# A0A2K5UKE4 Ig-like domain-containing protein in Macaca fascicularis

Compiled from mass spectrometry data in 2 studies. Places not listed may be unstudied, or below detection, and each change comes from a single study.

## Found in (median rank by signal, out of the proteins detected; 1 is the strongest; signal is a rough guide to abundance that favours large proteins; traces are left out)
- spinal cord [rank 240 of 5200 (1 study)]
- liver [rank 590 of 4300 (1 study)]
- cerebral cortex [rank 3000 of 5300 (1 study)]